## pppA PppA, Pseudomonas aeruginosa [Q9I757]

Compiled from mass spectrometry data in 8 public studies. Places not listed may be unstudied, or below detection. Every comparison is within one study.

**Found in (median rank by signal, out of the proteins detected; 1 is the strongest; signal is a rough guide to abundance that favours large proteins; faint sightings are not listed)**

  cultured cells	#1200 of 3800 (5 studies, 1100 to 2100)
  cultured cells (Pseudomonas aeruginosa with Pseudomonas phage phiKZ)	#1700 of 3000 (2 studies, 1100 to 2200)
  cultured cells (Pseudomonas aeruginosa with Pseudomonas phage WCHPA-P1)	#1900 of 3400 (1 study)

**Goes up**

  Pseudomonas aeruginosa clinical isolate LESB58 grown in cation-adjusted Mueller-Hinton broth; carbenicillin (4 h) vs untreated 4 h control: 4.9× (n=4)
  Pseudomonas aeruginosa clinical isolate LESlike1 grown in cation-adjusted Mueller-Hinton broth; carbenicillin (4 h) vs untreated 4 h control: 5.1× (n=4)

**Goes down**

  Pseudomonas aeruginosa cultured in LB medium to early stationary phase; oxaborole-resistant mutant 5 vs wild type: 1.9× (n=4)
  Pseudomonas aeruginosa cultured in LB medium to early stationary phase; oxaborole-resistant mutant 7 vs wild type: 1.9× (n=4)